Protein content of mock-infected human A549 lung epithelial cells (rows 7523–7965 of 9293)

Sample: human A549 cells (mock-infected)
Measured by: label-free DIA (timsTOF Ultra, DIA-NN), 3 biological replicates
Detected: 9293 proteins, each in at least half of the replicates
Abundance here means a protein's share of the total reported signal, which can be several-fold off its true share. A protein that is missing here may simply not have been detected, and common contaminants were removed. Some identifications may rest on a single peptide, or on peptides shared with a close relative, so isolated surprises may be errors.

| symbol | abundance (ppm) | found in |
| --- | --- | --- |
| AR | 6.3 | 3/3 |
| PLEKHM2 | 6.3 | 3/3 |
| KRTCAP2 | 6.3 | 3/3 |
| C8orf76 | 6.3 | 3/3 |
| COL12A1 | 6.3 | 3/3 |
| SIK1 | 6.3 | 3/3 |
| ATXN7L3 | 6.3 | 3/3 |
| ADCY3 | 6.3 | 3/3 |
| MFAP3 | 6.3 | 3/3 |
| RAB39B | 6.3 | 3/3 |
| ARVCF | 6.3 | 3/3 |
| FAM76A | 6.3 | 3/3 |
| LAMA3 | 6.3 | 3/3 |
| IFT46 | 6.3 | 3/3 |
| LMTK2 | 6.3 | 3/3 |
| POC1A | 6.3 | 3/3 |
| ERCC8 | 6.3 | 3/3 |
| ODF2 | 6.3 | 3/3 |
| PKIG | 6.3 | 3/3 |
| BMAL1 | 6.3 | 3/3 |
| UBA7 | 6.3 | 3/3 |
| LRMDA | 6.3 | 3/3 |
| COX18 | 6.3 | 3/3 |
| ADGRL2 | 6.3 | 3/3 |
| PLEKHH2 | 6.3 | 3/3 |
| TOMM40L | 6.3 | 3/3 |
| BAZ2B | 6.3 | 3/3 |
| NPRL3 | 6.3 | 3/3 |
| LHFPL2 | 6.2 | 3/3 |
| MAPT | 6.2 | 3/3 |
| ALMS1 | 6.2 | 3/3 |
| DNAJC30 | 6.2 | 3/3 |
| OSMR | 6.2 | 3/3 |
| SIDT2 | 6.2 | 3/3 |
| DCAF10 | 6.2 | 3/3 |
| MTIF3 | 6.2 | 3/3 |
| SLC29A3 | 6.2 | 3/3 |
| CYB5R2 | 6.2 | 3/3 |
| TMEM183A | 6.2 | 3/3 |
| BCL2L2 | 6.2 | 3/3 |
| ITM2B | 6.2 | 3/3 |
| TAB3 | 6.2 | 3/3 |
| MAN2B2 | 6.2 | 3/3 |
| PARP10 | 6.2 | 3/3 |
| ZNF385A | 6.2 | 3/3 |
| HACD2 | 6.2 | 3/3 |
| GAREM1 | 6.2 | 3/3 |
| RC3H2 | 6.2 | 3/3 |
| SDHAF3 | 6.2 | 3/3 |
| LZTS2 | 6.2 | 3/3 |
| NGEF | 6.2 | 3/3 |
| DYNC2LI1 | 6.2 | 3/3 |
| RAB3A | 6.2 | 3/3 |
| CLEC16A | 6.2 | 3/3 |
| CTSF | 6.2 | 3/3 |
| CCDC88C | 6.2 | 3/3 |
| FAM193A | 6.2 | 3/3 |
| FBXO45 | 6.2 | 3/3 |
| DTL | 6.2 | 3/3 |
| RAD54B | 6.2 | 3/3 |
| KDM4A | 6.2 | 3/3 |
| LRP8 | 6.2 | 3/3 |
| CAPN15 | 6.2 | 3/3 |
| AGO3 | 6.2 | 3/3 |
| ABHD17C | 6.1 | 3/3 |
| AGAP1 | 6.1 | 3/3 |
| AKR1B15 | 6.1 | 3/3 |
| UBXN2A | 6.1 | 3/3 |
| EEF1AKMT2 | 6.1 | 3/3 |
| TIGD5 | 6.1 | 2/3 |
| MTHFR | 6.1 | 3/3 |
| KLHL15 | 6.1 | 3/3 |
| NEK6 | 6.1 | 3/3 |
| NID1 | 6.1 | 3/3 |
| RGP1 | 6.1 | 3/3 |
| INO80 | 6.1 | 3/3 |
| BAAT | 6.1 | 3/3 |
| TRIM8 | 6.1 | 3/3 |
| SIRT7 | 6.1 | 2/3 |
| TOB1 | 6.1 | 3/3 |
| HOOK2 | 6.1 | 3/3 |
| KDM3A | 6.1 | 3/3 |
| CCDC28A | 6.1 | 3/3 |
| USP53 | 6.1 | 3/3 |
| SPHK2 | 6.1 | 3/3 |
| SLC16A5 | 6 | 3/3 |
| BANP | 6 | 3/3 |
| ING2 | 6 | 3/3 |
| CLCN5 | 6 | 3/3 |
| RNF11 | 6 | 3/3 |
| RNF146 | 6 | 3/3 |
| CENPU | 6 | 3/3 |
| NUDT7 | 6 | 3/3 |
| BRCA2 | 6 | 3/3 |
| PSMC3IP | 6 | 3/3 |
| TUBGCP6 | 6 | 3/3 |
| CSTPP1 | 6 | 3/3 |
| HOXB7 | 6 | 3/3 |
| EFCAB14 | 6 | 3/3 |
| ETS1 | 6 | 3/3 |
| SREBF2 | 6 | 3/3 |
| EPC1 | 6 | 3/3 |
| AXIN1 | 6 | 3/3 |
| CCDC14 | 6 | 3/3 |
| NFKBIE | 6 | 3/3 |
| ZNF414 | 6 | 3/3 |
| SFXN2 | 6 | 3/3 |
| SIX5 | 6 | 3/3 |
| HLA-DMB | 6 | 3/3 |
| LRRC42 | 6 | 3/3 |
| LETMD1 | 6 | 3/3 |
| ABHD17B | 6 | 3/3 |
| REV1 | 6 | 3/3 |
| ZBTB20 | 6 | 3/3 |
| IDNK | 6 | 3/3 |
| TEX2 | 6 | 3/3 |
| SORBS2 | 6 | 3/3 |
| LDB1 | 6 | 3/3 |
| OSBPL7 | 6 | 3/3 |
| CCDC82 | 5.9 | 3/3 |
| ANKRD26 | 5.9 | 3/3 |
| ZBED6 | 5.9 | 3/3 |
| ZNF703 | 5.9 | 3/3 |
| ABCC5 | 5.9 | 3/3 |
| CHPT1 | 5.9 | 3/3 |
| AP5M1 | 5.9 | 3/3 |
| NFIL3 | 5.9 | 3/3 |
| DYSF | 5.9 | 3/3 |
| UBOX5 | 5.9 | 3/3 |
| ZBED3 | 5.9 | 3/3 |
| SESN3 | 5.9 | 3/3 |
| PAIP2 | 5.9 | 3/3 |
| JADE2 | 5.9 | 3/3 |
| SERGEF | 5.9 | 3/3 |
| UBE2D1 | 5.9 | 3/3 |
| SNRNP48 | 5.9 | 3/3 |
| RNF145 | 5.9 | 3/3 |
| PHETA1 | 5.9 | 3/3 |
| LIPT2 | 5.9 | 3/3 |
| C18orf21 | 5.9 | 3/3 |
| NEK2 | 5.9 | 2/3 |
| DZANK1 | 5.9 | 3/3 |
| MUC1 | 5.9 | 3/3 |
| CDC7 | 5.9 | 3/3 |
| ADAM28 | 5.9 | 3/3 |
| SEPTIN3 | 5.9 | 3/3 |
| ZNF407 | 5.9 | 3/3 |
| AXDND1 | 5.9 | 3/3 |
| UBE2W | 5.9 | 3/3 |
| UPF3A | 5.9 | 3/3 |
| ZNF280D | 5.9 | 3/3 |
| TMEM102 | 5.9 | 3/3 |
| R3HDM1 | 5.9 | 3/3 |
| CACNB1 | 5.9 | 2/3 |
| UBE2J2 | 5.8 | 3/3 |
| PTPRE | 5.8 | 3/3 |
| E2F3 | 5.8 | 3/3 |
| CTDSPL | 5.8 | 3/3 |
| SLC7A2 | 5.8 | 3/3 |
| PIGH | 5.8 | 3/3 |
| DNA2 | 5.8 | 3/3 |
| SMOX | 5.8 | 3/3 |
| SLC23A1 | 5.8 | 3/3 |
| SC5D | 5.8 | 3/3 |
| GGT7 | 5.8 | 3/3 |
| TRPM7 | 5.8 | 3/3 |
| GAS2L1 | 5.8 | 3/3 |
| MBOAT2 | 5.8 | 3/3 |
| SLC7A6OS | 5.8 | 3/3 |
| PPP2R3A | 5.8 | 3/3 |
| ALKBH2 | 5.8 | 3/3 |
| EME1 | 5.8 | 3/3 |
| DCP2 | 5.8 | 3/3 |
| PWWP2A | 5.8 | 3/3 |
| GRPEL2 | 5.8 | 3/3 |
| SPTB | 5.8 | 3/3 |
| THUMPD2 | 5.8 | 3/3 |
| EIF4EBP2 | 5.8 | 3/3 |
| RIPK4 | 5.8 | 3/3 |
| CDCA5 | 5.8 | 3/3 |
| NAV1 | 5.8 | 3/3 |
| RAVER2 | 5.8 | 3/3 |
| SLC25A43 | 5.8 | 3/3 |
| RFX7 | 5.8 | 3/3 |
| DCAF4 | 5.8 | 3/3 |
| ATF6 | 5.8 | 3/3 |
| CHTF8 | 5.8 | 3/3 |
| TMPPE | 5.8 | 3/3 |
| PRR5 | 5.7 | 3/3 |
| ADNP2 | 5.7 | 3/3 |
| RAD54L2 | 5.7 | 3/3 |
| GABRA5 | 5.7 | 3/3 |
| MMACHC | 5.7 | 3/3 |
| NHSL2 | 5.7 | 3/3 |
| OGFOD3 | 5.7 | 3/3 |
| ZNF746 | 5.7 | 3/3 |
| KAT14 | 5.7 | 3/3 |
| SLC31A1 | 5.7 | 3/3 |
| SPIRE1 | 5.7 | 3/3 |
| PXMP2 | 5.7 | 3/3 |
| ZNF654 | 5.7 | 3/3 |
| ANTXR2 | 5.7 | 3/3 |
| FANCF | 5.7 | 2/3 |
| IFT43 | 5.7 | 3/3 |
| BRWD1 | 5.7 | 3/3 |
| DAZAP2 | 5.7 | 3/3 |
| PRDX2 | 5.7 | 3/3 |
| MED11 | 5.7 | 2/3 |
| PLEKHA3 | 5.7 | 3/3 |
| DNAAF19 | 5.7 | 3/3 |
| ARHGAP10 | 5.7 | 3/3 |
| GPBP1 | 5.7 | 3/3 |
| CHIC2 | 5.7 | 3/3 |
| DNASE1L1 | 5.7 | 3/3 |
| MTRF1 | 5.7 | 3/3 |
| MAP2K5 | 5.7 | 3/3 |
| ZDHHC21 | 5.7 | 3/3 |
| VRK3 | 5.7 | 3/3 |
| KAT2B | 5.7 | 3/3 |
| DNAL1 | 5.7 | 3/3 |
| SERPINI1 | 5.7 | 3/3 |
| SLC12A6 | 5.7 | 3/3 |
| HORMAD1 | 5.6 | 2/3 |
| TCTN3 | 5.6 | 3/3 |
| ASB3 | 5.6 | 3/3 |
| ZNF174 | 5.6 | 3/3 |
| HUS1 | 5.6 | 3/3 |
| SH3BP1 | 5.6 | 3/3 |
| MICALL2 | 5.6 | 3/3 |
| CYP4F11 | 5.6 | 3/3 |
| EDARADD | 5.6 | 3/3 |
| TMEM177 | 5.6 | 3/3 |
| WDR17 | 5.6 | 3/3 |
| RARRES1 | 5.6 | 3/3 |
| KLF3 | 5.6 | 3/3 |
| SLC25A40 | 5.6 | 3/3 |
| HDAC11 | 5.6 | 3/3 |
| ATP2A3 | 5.6 | 3/3 |
| EPB41L4A | 5.6 | 3/3 |
| PRELID3B | 5.6 | 3/3 |
| ASNSD1 | 5.6 | 3/3 |
| COL6A3 | 5.6 | 3/3 |
| EID2 | 5.6 | 3/3 |
| PARPBP | 5.6 | 2/3 |
| TBCCD1 | 5.6 | 3/3 |
| ITFG2 | 5.6 | 3/3 |
| PHLDA3 | 5.6 | 3/3 |
| MAN1A1 | 5.6 | 3/3 |
| TFAP4 | 5.6 | 3/3 |
| MYO5B | 5.6 | 3/3 |
| POMT2 | 5.6 | 3/3 |
| MBLAC1 | 5.6 | 3/3 |
| RAP1GAP2 | 5.6 | 3/3 |
| FGFR1 | 5.6 | 3/3 |
| STRADA | 5.6 | 3/3 |
| CLSPN | 5.6 | 3/3 |
| SETD1B | 5.6 | 3/3 |
| KLHL8 | 5.5 | 3/3 |
| ZCCHC4 | 5.5 | 3/3 |
| DOT1L | 5.5 | 3/3 |
| PISD | 5.5 | 3/3 |
| POC5 | 5.5 | 3/3 |
| TMEM53 | 5.5 | 3/3 |
| ATXN1 | 5.5 | 3/3 |
| ENOX2 | 5.5 | 3/3 |
| TRIM31 | 5.5 | 3/3 |
| ZDBF2 | 5.5 | 3/3 |
| SPRED1 | 5.5 | 3/3 |
| SEL1L3 | 5.5 | 3/3 |
| SMIM1 | 5.5 | 3/3 |
| THBD | 5.5 | 3/3 |
| LSM1 | 5.5 | 3/3 |
| PLAUR | 5.5 | 3/3 |
| GAB1 | 5.5 | 3/3 |
| ATP6V1G2 | 5.5 | 3/3 |
| OIP5 | 5.5 | 3/3 |
| ATP9B | 5.5 | 3/3 |
| ARL6IP6 | 5.5 | 3/3 |
| PLBD1 | 5.5 | 3/3 |
| RARG | 5.5 | 3/3 |
| DCAF16 | 5.5 | 3/3 |
| ZDHHC17 | 5.5 | 3/3 |
| STK32C | 5.5 | 3/3 |
| C15orf61 | 5.5 | 3/3 |
| DVL1 | 5.5 | 3/3 |
| CFAP97 | 5.5 | 3/3 |
| USP31 | 5.5 | 3/3 |
| ZSWIM7 | 5.5 | 3/3 |
| PPP1R35 | 5.5 | 3/3 |
| FBXW2 | 5.5 | 3/3 |
| CES3 | 5.5 | 3/3 |
| TTC31 | 5.5 | 3/3 |
| ZFP90 | 5.5 | 3/3 |
| RBM23 | 5.5 | 3/3 |
| TLL2 | 5.5 | 2/3 |
| C1orf43 | 5.5 | 3/3 |
| USP38 | 5.4 | 3/3 |
| SPC25 | 5.4 | 3/3 |
| NOCT | 5.4 | 3/3 |
| PDE3A | 5.4 | 3/3 |
| WIPF3 | 5.4 | 3/3 |
| DNAL4 | 5.4 | 3/3 |
| CENPN | 5.4 | 3/3 |
| KIF18A | 5.4 | 2/3 |
| ADCY6 | 5.4 | 3/3 |
| CHSY1 | 5.4 | 3/3 |
| FZR1 | 5.4 | 3/3 |
| GRAMD4 | 5.4 | 3/3 |
| SNX19 | 5.4 | 3/3 |
| ICAM1 | 5.4 | 3/3 |
| DFFB | 5.4 | 3/3 |
| FBH1 | 5.4 | 3/3 |
| CENPM | 5.4 | 3/3 |
| PALB2 | 5.4 | 3/3 |
| UBL3 | 5.4 | 3/3 |
| DMAC1 | 5.4 | 3/3 |
| LCP1 | 5.4 | 3/3 |
| DNAJB9 | 5.4 | 3/3 |
| ESCO1 | 5.4 | 3/3 |
| CSNK1E | 5.4 | 3/3 |
| RNLS | 5.4 | 3/3 |
| ITGA1 | 5.4 | 3/3 |
| ARMC5 | 5.4 | 3/3 |
| SLC9A8 | 5.4 | 3/3 |
| RAB3IP | 5.3 | 3/3 |
| THSD4 | 5.3 | 3/3 |
| TWSG1 | 5.3 | 3/3 |
| CENPK | 5.3 | 3/3 |
| CINP | 5.3 | 3/3 |
| PRKCZ | 5.3 | 3/3 |
| FIZ1 | 5.3 | 3/3 |
| EYA3 | 5.3 | 3/3 |
| ATP13A3 | 5.3 | 3/3 |
| CASP9 | 5.3 | 3/3 |
| SLC19A1 | 5.3 | 3/3 |
| SERPINA3 | 5.3 | 3/3 |
| SYT6 | 5.3 | 3/3 |
| SPOP | 5.3 | 3/3 |
| CNTROB | 5.3 | 3/3 |
| PIK3AP1 | 5.3 | 3/3 |
| CBLL1 | 5.3 | 3/3 |
| ASPM | 5.3 | 3/3 |
| DNMT3A | 5.3 | 3/3 |
| SMURF1 | 5.3 | 3/3 |
| SPOUT1 | 5.3 | 3/3 |
| MFSD5 | 5.3 | 3/3 |
| MICU3 | 5.3 | 3/3 |
| POP5 | 5.3 | 3/3 |
| ZFYVE9 | 5.3 | 3/3 |
| SPRY4 | 5.3 | 3/3 |
| FBXL4 | 5.3 | 3/3 |
| CPQ | 5.3 | 3/3 |
| TTC39B | 5.3 | 3/3 |
| RNF216 | 5.3 | 3/3 |
| TADA2A | 5.3 | 3/3 |
| MEF2C | 5.2 | 3/3 |
| CAPS | 5.2 | 3/3 |
| NXPE3 | 5.2 | 3/3 |
| POLR1H | 5.2 | 3/3 |
| SFMBT2 | 5.2 | 3/3 |
| ZFYVE26 | 5.2 | 3/3 |
| TIMP4 | 5.2 | 3/3 |
| POC1B | 5.2 | 3/3 |
| WDR47 | 5.2 | 3/3 |
| NFATC1 | 5.2 | 3/3 |
| SESN2 | 5.2 | 3/3 |
| ELK1 | 5.2 | 3/3 |
| IMMP2L | 5.2 | 3/3 |
| PIP4P2 | 5.2 | 3/3 |
| IFFO2 | 5.2 | 3/3 |
| USP54 | 5.2 | 3/3 |
| PIGP | 5.2 | 3/3 |
| ASB7 | 5.2 | 3/3 |
| TIMP2 | 5.2 | 3/3 |
| ARR3 | 5.2 | 3/3 |
| SLC25A21 | 5.2 | 3/3 |
| TMOD1 | 5.2 | 3/3 |
| DUS4L | 5.2 | 3/3 |
| BRMS1L | 5.2 | 3/3 |
| ASXL1 | 5.2 | 3/3 |
| ARHGEF37 | 5.2 | 2/3 |
| PAQR5 | 5.2 | 3/3 |
| ZFAND3 | 5.2 | 2/3 |
| DEPDC7 | 5.2 | 3/3 |
| TATDN3 | 5.2 | 3/3 |
| KIAA0753 | 5.2 | 3/3 |
| CLSTN1 | 5.2 | 3/3 |
| SEMA4C | 5.2 | 3/3 |
| PHF20 | 5.1 | 3/3 |
| CEP152 | 5.1 | 3/3 |
| ASAP3 | 5.1 | 3/3 |
| ZMAT3 | 5.1 | 3/3 |
| ZNF652 | 5.1 | 3/3 |
| ZBTB48 | 5.1 | 3/3 |
| ZBTB2 | 5.1 | 3/3 |
| PGGHG | 5.1 | 3/3 |
| ZBTB44 | 5.1 | 3/3 |
| CLN8 | 5.1 | 3/3 |
| ABCA8 | 5.1 | 2/3 |
| RNF8 | 5.1 | 3/3 |
| CDC25B | 5.1 | 3/3 |
| STAT4 | 5.1 | 3/3 |
| CDK10 | 5.1 | 3/3 |
| TTC7B | 5.1 | 3/3 |
| MMAA | 5.1 | 3/3 |
| TOR2A | 5.1 | 3/3 |
| TMEM62 | 5.1 | 3/3 |
| ZDHHC14 | 5.1 | 3/3 |
| DNAJC22 | 5.1 | 3/3 |
| MED20 | 5.1 | 3/3 |
| PASK | 5.1 | 3/3 |
| ARMCX5 | 5.1 | 3/3 |
| GTSE1 | 5.1 | 3/3 |
| SH2D3A | 5.1 | 3/3 |
| RIC1 | 5.1 | 3/3 |
| CASP8AP2 | 5.1 | 3/3 |
| F2R | 5.1 | 3/3 |
| OSBPL6 | 5.1 | 3/3 |
| RNF139 | 5.1 | 3/3 |
| GPRIN1 | 5.1 | 3/3 |
| NOS1AP | 5.1 | 3/3 |
| BCL7B | 5.1 | 3/3 |
| RAB40C | 5.1 | 3/3 |
| RUNX3 | 5.1 | 3/3 |
| MED28 | 5.1 | 3/3 |
| TTC8 | 5.1 | 3/3 |
| NRG1 | 5.1 | 3/3 |
| ANKRD20A12P | 5.1 | 3/3 |
| SMTN | 5.1 | 3/3 |
| HOMEZ | 5.1 | 3/3 |
| PKN3 | 5.1 | 3/3 |
| GFOD2 | 5.1 | 3/3 |
| TMEM17 | 5 | 3/3 |
| POLI | 5 | 3/3 |
| CST1 | 5 | 3/3 |
| NPAS2 | 5 | 3/3 |
| AP5B1 | 5 | 3/3 |
| ARNT | 5 | 3/3 |
| NAPB | 5 | 3/3 |
| ARID5B | 5 | 3/3 |
| NCKAP5 | 5 | 3/3 |
| SLC39A1 | 5 | 3/3 |
| ZCCHC7 | 5 | 3/3 |